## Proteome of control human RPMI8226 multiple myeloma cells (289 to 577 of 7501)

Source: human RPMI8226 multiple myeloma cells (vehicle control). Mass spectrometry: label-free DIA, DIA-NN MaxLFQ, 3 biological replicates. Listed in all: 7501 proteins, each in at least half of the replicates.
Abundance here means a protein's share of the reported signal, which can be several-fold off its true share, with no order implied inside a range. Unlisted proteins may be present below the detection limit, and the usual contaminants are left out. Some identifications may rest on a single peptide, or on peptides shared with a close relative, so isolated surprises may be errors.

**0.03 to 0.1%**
* ACADVL Very long-chain specific acyl-CoA dehydrogenase, mitochondrial
* ACAT2 Acetyl-CoA acetyltransferase, cytosolic
* ACO2 Aconitate hydratase, mitochondrial
* ACOT7 Cytosolic acyl coenzyme A thioester hydrolase
* AHSA1 Activator of 90 kDa heat shock protein ATPase homolog 1
* AIFM1 Apoptosis-inducing factor 1, mitochondrial
* AKR1A1 Aldo-keto reductase family 1 member A1
* ALDH9A1 4-trimethylaminobutyraldehyde dehydrogenase
* ALYREF THO complex subunit 4
* ANP32E Acidic leucine-rich nuclear phosphoprotein 32 family member E
* ANXA11 Annexin A11
* ANXA5 Annexin A5
* APRT Adenine phosphoribosyltransferase
* ARHGDIA Rho GDP-dissociation inhibitor 1
* ARHGDIB Rho GDP-dissociation inhibitor 2
* ARL6IP5 PRA1 family protein 3
* ASCC3 Activating signal cointegrator 1 complex subunit 3
* ASNS Asparagine synthetase [glutamine-hydrolyzing]
* ATIC Bifunctional purine biosynthesis protein ATIC
* ATP1A1 Sodium/potassium-transporting ATPase subunit alpha-1
* ATP1B3 Sodium/potassium-transporting ATPase subunit beta-3
* ATP2A2 Sarcoplasmic/endoplasmic reticulum calcium ATPase 2
* ATP5F1D ATP synthase F(1) complex subunit delta, mitochondrial
* ATP5ME ATP synthase F(0) complex subunit e, mitochondrial
* ATP5PB ATP synthase peripheral stalk subunit b, mitochondrial
* BCAP31 B-cell receptor-associated protein 31
* BLMH Bleomycin hydrolase
* BLVRB Flavin reductase (NADPH)
* BOLA2 BolA-like protein 2
* BSG Basigin
* C1QBP Complement component 1 Q subcomponent-binding protein, mitochondrial
* CAD Multifunctional protein CAD
* CALM1/CALM2/CALM3 Calmodulin-1
* CALU Calumenin
* CAP1 Adenylyl cyclase-associated protein 1
* CAPZA1 F-actin-capping protein subunit alpha-1
* CAPZB F-actin-capping protein subunit beta
* CBX3 Chromobox protein homolog 3
* CCT5 T-complex protein 1 subunit epsilon
* CCT7 T-complex protein 1 subunit eta
* CD9 CD9 antigen
* CDC37 Hsp90 co-chaperone Cdc37
* CLTC Clathrin heavy chain 1
* CMPK1 UMP-CMP kinase
* COPA Coatomer subunit alpha
* COPB1 Coatomer subunit beta
* COX5A Cytochrome c oxidase subunit 5A, mitochondrial
* COX7A2 Cytochrome c oxidase subunit 7A2, mitochondrial
* COX7C Cytochrome c oxidase subunit 7C, mitochondrial
* CSE1L Exportin-2
* CTSB Cathepsin B
* CUTA Protein CutA
* CYB5R3 NADH-cytochrome b5 reductase 3
* DAD1 Dolichyl-diphosphooligosaccharide--protein glycosyltransferase subunit DAD1
* DARS1 Aspartate--tRNA ligase, cytoplasmic
* DAZAP1 DAZ-associated protein 1
* DDX39B Spliceosome RNA helicase DDX39B
* DDX5 Probable ATP-dependent RNA helicase DDX5
* DLD Dihydrolipoyl dehydrogenase, mitochondrial
* DPYSL2 Dihydropyrimidinase-related protein 2
* DYNC1LI2 Cytoplasmic dynein 1 light intermediate chain 2
* ECH1 Delta(3,5)-Delta(2,4)-dienoyl-CoA isomerase, mitochondrial
* ECHDC1 Ethylmalonyl-CoA decarboxylase
* EIF3A Eukaryotic translation initiation factor 3 subunit A
* EIF4A3 Eukaryotic initiation factor 4A-III
* EIF4H Eukaryotic translation initiation factor 4H
* EIF6 Eukaryotic translation initiation factor 6
* ELAVL1 ELAV-like protein 1
* EPRS1 Bifunctional glutamate/proline--tRNA ligase
* EWSR1 RNA-binding protein EWS
* FARSB Phenylalanine--tRNA ligase beta subunit
* FASN Fatty acid synthase
* FDPS Farnesyl pyrophosphate synthase
* FEN1 Flap endonuclease 1
* FKBP11 Peptidyl-prolyl cis-trans isomerase FKBP11
* FKBP2 Peptidyl-prolyl cis-trans isomerase FKBP2
* G6PD Glucose-6-phosphate 1-dehydrogenase
* GARS1 Glycine--tRNA ligase
* GART Trifunctional purine biosynthetic protein adenosine-3
* GLO1 Lactoylglutathione lyase
* GLRX3 Glutaredoxin-3
* GMPS GMP synthase [glutamine-hydrolyzing]
* HADH Hydroxyacyl-coenzyme A dehydrogenase, mitochondrial
* HADHA Trifunctional enzyme subunit alpha, mitochondrial
* HADHB Trifunctional enzyme subunit beta, mitochondrial
* HDAC1 Histone deacetylase 1
* HINT1 Adenosine 5'-monophosphoramidase HINT1
* HLA-A HLA class I histocompatibility antigen, A alpha chain
* HLA-G HLA class I histocompatibility antigen, alpha chain G
* HM13 Signal peptide peptidase
* HNRNPF Heterogeneous nuclear ribonucleoprotein F
* HNRNPUL2 Heterogeneous nuclear ribonucleoprotein U-like protein 2
* HP1BP3 Heterochromatin protein 1-binding protein 3
* HPRT1 Hypoxanthine-guanine phosphoribosyltransferase
* HSP90AB4P Putative heat shock protein HSP 90-beta 4
* HSPA1A/HSPA1B Heat shock 70 kDa protein 1A
* HSPA4 Heat shock 70 kDa protein 4
* ICAM1 Intercellular adhesion molecule 1
* IDH2 Isocitrate dehydrogenase [NADP], mitochondrial
* IFI16 Gamma-interferon-inducible protein 16
* IMPDH2 Inosine-5'-monophosphate dehydrogenase 2
* IQGAP1 Ras GTPase-activating-like protein IQGAP1
* ITPR3 Inositol 1,4,5-trisphosphate-gated calcium channel ITPR3
* KARS1 Lysine--tRNA ligase
* KPNB1 Importin subunit beta-1
* LASP1 LIM and SH3 domain protein 1
* LBR Delta(14)-sterol reductase LBR
* LMNA Prelamin-A/C
* LMNB1 Lamin-B1
* LONP1 Lon protease homolog, mitochondrial
* MAGOH Protein mago nashi homolog
* MANF Mesencephalic astrocyte-derived neurotrophic factor
* MAP4 Microtubule-associated protein 4
* MARS1 Methionine--tRNA ligase, cytoplasmic
* MATR3 Matrin-3
* MCM3 DNA replication licensing factor MCM3
* MCM5 DNA replication licensing factor MCM5
* MCM6 DNA replication licensing factor MCM6
* MCM7 DNA replication licensing factor MCM7
* MGST1 Microsomal glutathione S-transferase 1
* MKI67 Proliferation marker protein Ki-67
* MRPL12 Large ribosomal subunit protein bL12m
* MT-ATP6 ATP synthase F(0) complex subunit a
* MYL12B/MYL12A Myosin regulatory light chain 12B
* NACA Nascent polypeptide-associated complex subunit alpha, muscle-specific form
* NAPA Alpha-soluble NSF attachment protein
* NARS1 Asparagine--tRNA ligase, cytoplasmic
* NASP Nuclear autoantigenic sperm protein
* NDUFA4 Cytochrome c oxidase subunit NDUFA4
* NDUFAB1 Acyl carrier protein, mitochondrial
* NOP58 Nucleolar protein 58
* NUDC Nuclear migration protein nudC
* NUDT21 Cleavage and polyadenylation specificity factor subunit 5
* NUTF2 Nuclear transport factor 2
* OLA1 Obg-like ATPase 1
* OTUB1 Ubiquitin thioesterase OTUB1
* PABPC4 Polyadenylate-binding protein 4
* PAICS Bifunctional phosphoribosylaminoimidazole carboxylase/phosphoribosylaminoimidazole succinocarboxamide synthetase
* PDAP1 28 kDa heat- and acid-stable phosphoprotein
* PDCD4 Programmed cell death protein 4
* PDHB Pyruvate dehydrogenase E1 component subunit beta, mitochondrial
* PFKL ATP-dependent 6-phosphofructokinase, liver type
* PFKM ATP-dependent 6-phosphofructokinase, muscle type
* PPIP5K2 Inositol hexakisphosphate and diphosphoinositol-pentakisphosphate kinase 2
* PPP1CA Serine/threonine-protein phosphatase PP1-alpha catalytic subunit
* PRMT1 Protein arginine N-methyltransferase 1
* PRPF38A Pre-mRNA-splicing factor 38A
* PRPF8 Pre-mRNA-processing-splicing factor 8
* PSAP Prosaposin
* PSAT1 Phosphoserine aminotransferase
* PSMA2 Proteasome subunit alpha type-2
* PSMA3 Proteasome subunit alpha type-3
* PSMA4 Proteasome subunit alpha type-4
* PSMA5 Proteasome subunit alpha type-5
* PSMA6 Proteasome subunit alpha type-6
* PSMB1 Proteasome subunit beta type-1
* PSMB4 Proteasome subunit beta type-4
* PSMB8 Proteasome subunit beta type-8
* PSMD2 26S proteasome non-ATPase regulatory subunit 2
* PSME1 Proteasome activator complex subunit 1
* PSME2 Proteasome activator complex subunit 2
* PTBP1 Polypyrimidine tract-binding protein 1
* RAB11B Ras-related protein Rab-11B
* RAB5C Ras-related protein Rab-5C
* RAB7A Ras-related protein Rab-7a
* RALY RNA-binding protein Raly
* RANBP1 Ran-specific GTPase-activating protein
* RAP1A Ras-related protein Rap-1A
* RAP1BL/RAP1B Ras-related protein Rap-1b-like protein
* RBBP4 Histone-binding protein RBBP4
* RBBP7 Histone-binding protein RBBP7
* RBM8A RNA-binding protein 8A
* RHOA Transforming protein RhoA
* RPL10 Large ribosomal subunit protein uL16
* RPL10A Large ribosomal subunit protein uL1
* RPL18A Large ribosomal subunit protein eL20
* RPL21 Large ribosomal subunit protein eL21
* RPL23 Large ribosomal subunit protein uL14
* RPL24 Large ribosomal subunit protein eL24
* RPL36 Large ribosomal subunit protein eL36
* RPL38 Large ribosomal subunit protein eL38
* RPL5 Large ribosomal subunit protein uL18
* RPL8 Large ribosomal subunit protein uL2
* RPN2 Dolichyl-diphosphooligosaccharide--protein glycosyltransferase subunit 2
* RPS17 Small ribosomal subunit protein eS17
* RPS24 Small ribosomal subunit protein eS24
* RPS4X Small ribosomal subunit protein eS4, X isoform
* RSL1D1 Ribosomal L1 domain-containing protein 1
* RTCB RNA-splicing ligase RtcB homolog
* RTN4 Reticulon-4
* RUVBL1 RuvB-like 1
* RUVBL2 RuvB-like 2
* SAR1A Small COPII coat GTPase SAR1A
* SARNP SAP domain-containing ribonucleoprotein
* SEC11A Signal peptidase complex catalytic subunit SEC11A
* SEC11C Signal peptidase complex catalytic subunit SEC11C
* SEC61G Protein transport protein Sec61 subunit gamma
* SERBP1 SERPINE1 mRNA-binding protein 1
* SF3B2 Splicing factor 3B subunit 2
* SF3B3 Splicing factor 3B subunit 3
* SKP1 S-phase kinase-associated protein 1
* SLC1A5 Neutral amino acid transporter B(0)
* SLC25A6 ADP/ATP translocase 3
* SLC3A2 Amino acid transporter heavy chain SLC3A2
* SND1 Staphylococcal nuclease domain-containing protein 1
* SNRNP70 U1 small nuclear ribonucleoprotein 70 kDa
* SNRPD2 Small nuclear ribonucleoprotein Sm D2
* SNU13 NHP2-like protein 1
* SPCS2 Signal peptidase complex subunit 2
* SRP14 Signal recognition particle 14 kDa protein
* SRP9 Signal recognition particle 9 kDa protein
* SRSF2 Serine/arginine-rich splicing factor 2
* SRSF3 Serine/arginine-rich splicing factor 3
* SRSF9 Serine/arginine-rich splicing factor 9
* SSBP1 Single-stranded DNA-binding protein, mitochondrial
* SSR3 Translocon-associated protein subunit gamma
* SSRP1 FACT complex subunit SSRP1
* STT3A Dolichyl-diphosphooligosaccharide--protein glycosyltransferase subunit STT3A
* SURF4 Surfeit locus protein 4
* SYNCRIP Heterogeneous nuclear ribonucleoprotein Q
* TARDBP TAR DNA-binding protein 43
* TBCA Tubulin-specific chaperone A
* TIMM13 Mitochondrial import inner membrane translocase subunit Tim13
* TOMM40 Mitochondrial import receptor subunit TOM40 homolog
* TOP1 DNA topoisomerase 1
* TOP2B DNA topoisomerase 2-beta
* TRIM28 Transcription intermediary factor 1-beta
* TSN Translin
* TUBB2B Tubulin beta-2B chain
* TXNDC17 Thioredoxin domain-containing protein 17
* TXNL1 Thioredoxin-like protein 1
* U2AF2 Splicing factor U2AF 65 kDa subunit
* UBE2M NEDD8-conjugating enzyme Ubc12
* UBE2N Ubiquitin-conjugating enzyme E2 N
* UBE2V2 Ubiquitin-conjugating enzyme E2 variant 2
* UQCRC2 Cytochrome b-c1 complex subunit 2, mitochondrial
* UQCRH Cytochrome b-c1 complex subunit 6, mitochondrial
* USP7 Ubiquitin carboxyl-terminal hydrolase 7
* VCP Transitional endoplasmic reticulum ATPase
* VDAC2 Non-selective voltage-gated ion channel VDAC2
* VDAC3 Non-selective voltage-gated ion channel VDAC3
* WARS1 Tryptophan--tRNA ligase, cytoplasmic
* WDR1 WD repeat-containing protein 1
* WDR41 WD repeat-containing protein 41
* XRCC5 X-ray repair cross-complementing protein 5
* XRCC6 X-ray repair cross-complementing protein 6
* YARS1 Tyrosine--tRNA ligase, cytoplasmic
* YBX1 Y-box-binding protein 1

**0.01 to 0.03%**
* CDV3 Protein CDV3 homolog
* COPZ1 Coatomer subunit zeta-1
* COX6B1 Cytochrome c oxidase subunit 6B1
* DDX21 Nucleolar RNA helicase 2
* DDX3X ATP-dependent RNA helicase DDX3X
* EEF1E1 Eukaryotic translation elongation factor 1 epsilon-1
* EIF2S2 Eukaryotic translation initiation factor 2 subunit 2
* ELOB Elongin-B
* ETF1 Eukaryotic peptide chain release factor subunit 1
* EZR Ezrin
* GNB1 Guanine nucleotide-binding protein G(I)/G(S)/G(T) subunit beta-1
* HNRNPA0 Heterogeneous nuclear ribonucleoprotein A0
* IPO5 Importin-5
* IPO7 Importin-7
* ISOC2 Isochorismatase domain-containing protein 2
* MAPRE1 Microtubule-associated protein RP/EB family member 1
* MAT2A S-adenosylmethionine synthase isoform type-2
* MCM2 DNA replication licensing factor MCM2
* MCM4 DNA replication licensing factor MCM4
* MTDH Protein LYRIC
* MTHFD1 C-1-tetrahydrofolate synthase, cytoplasmic
* NDUFB10 NADH dehydrogenase [ubiquinone] 1 beta subcomplex subunit 10
* NUDT5 ADP-sugar pyrophosphatase
* PCNA Proliferating cell nuclear antigen
* PDHA1 Pyruvate dehydrogenase E1 component subunit alpha, somatic form, mitochondrial
* PLEK Pleckstrin
* PPP2R1A Serine/threonine-protein phosphatase 2A 65 kDa regulatory subunit A alpha isoform
* PRPF19 Pre-mRNA-processing factor 19
* PSMB2 Proteasome subunit beta type-2
* PSMC3 26S proteasome regulatory subunit 6A
* PSMC5 26S proteasome regulatory subunit 8
* PSMD14 26S proteasome non-ATPase regulatory subunit 14
* SAFB Scaffold attachment factor B1
* SPCS3 Signal peptidase complex subunit 3
* SRSF6 Serine/arginine-rich splicing factor 6
* STRBP Spermatid perinuclear RNA-binding protein
* SYPL1 Synaptophysin-like protein 1
* TOR1B Torsin-1B
* TPR Nucleoprotein TPR
* TPT1 Translationally-controlled tumor protein
* VBP1 Prefoldin subunit 3